== Serum polar metabolites in male athletes immediately after a race walk compared with before ==

Male student race walkers gave serum after an overnight fast and again straight after a race-walking session of roughly two hours. Polar metabolites were quantified by targeted HILIC tandem mass spectrometry in both samples from each athlete.

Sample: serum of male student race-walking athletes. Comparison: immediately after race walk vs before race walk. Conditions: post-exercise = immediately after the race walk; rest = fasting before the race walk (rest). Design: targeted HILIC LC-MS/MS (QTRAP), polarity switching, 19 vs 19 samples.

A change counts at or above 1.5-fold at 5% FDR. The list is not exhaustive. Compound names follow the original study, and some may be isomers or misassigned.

Of 111 compounds tested, 5 were higher and 2 lower in “post-exercise” than in “rest”.

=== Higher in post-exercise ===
Xanthine — 2.1-fold, 18/19 agree
Hypoxanthine — 1.7-fold, 19/19 agree
Trimethylamine N-oxide — 1.6-fold, 15/19 agree
Serotonin — 1.6-fold, 18/19 agree
N-Acetylmethionine — 1.5-fold, 15/19 agree

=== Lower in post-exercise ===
Trimethylamine — 1.6-fold, 16/19 agree
1-Methylnicotinamide — 1.5-fold, 18/19 agree

Xanthine and hypoxanthine, products of purine nucleotide breakdown that accumulate when muscle ATP turnover is high, are the largest increases. Trimethylamine N-oxide rises while its precursor trimethylamine falls.